Plasmodium falciparum Uncharacterized protein (PF3D7_0314900)

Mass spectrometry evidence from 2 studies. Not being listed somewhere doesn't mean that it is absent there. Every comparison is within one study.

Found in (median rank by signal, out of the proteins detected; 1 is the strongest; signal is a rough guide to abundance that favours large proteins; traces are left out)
• gametocytes | #2900 of 4300 (1 study)

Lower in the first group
• GID1 knockout vs wild type [Plasmodium falciparum parasites in cultured human red blood cells, whole cell lysate]: 1.7-fold (n=5)

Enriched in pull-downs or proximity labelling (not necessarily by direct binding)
• rapalog-induced miniTurbo recruitment to PfVAP vs no rapalog [streptavidin pull-downs from Plasmodium falciparum 3D7 blood-stage parasites expressing 2xFKBP-PfVAP and FRB-miniTurbo]: 2.7-fold (n=3)